Title: Gallus gallus D-beta-hydroxybutyrate dehydrogenase, mitochondrial (BDH1) [Q5ZJZ5]

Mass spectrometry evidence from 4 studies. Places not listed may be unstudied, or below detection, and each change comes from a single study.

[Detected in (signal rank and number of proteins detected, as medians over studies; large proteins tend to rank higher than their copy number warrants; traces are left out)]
DT40 cells  no. 480 of 5100 (2 studies, 350 to 600)
bursa of Fabricius (Gallus gallus with Reticuloendotheliosis virus)  no. 690 of 5600 (1 study)

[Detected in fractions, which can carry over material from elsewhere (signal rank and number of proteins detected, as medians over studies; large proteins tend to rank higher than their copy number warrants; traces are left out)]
pectoralis major muscle, sarcoplasmic reticulum  no. 430 of 1700 (1 study)